Title: PF3D7_1442700 (Uncharacterized protein) in Plasmodium falciparum

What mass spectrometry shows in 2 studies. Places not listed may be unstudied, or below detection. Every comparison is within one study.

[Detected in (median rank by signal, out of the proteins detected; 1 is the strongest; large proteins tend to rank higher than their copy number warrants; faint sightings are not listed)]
gametocytes — rank 1800 of 4700 (1 study)

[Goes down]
Plasmodium falciparum gametocytes in cultured human red blood cells; GD1 knockout vs wild type, day 5: 1.7× (n=5)

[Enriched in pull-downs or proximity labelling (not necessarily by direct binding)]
streptavidin pull-downs from Plasmodium falciparum 3D7-iGP stage III gametocytes grown in human erythrocytes; SPM3-BirA*-GFP pull-down vs parental control pull-down: 2.1× (n=3)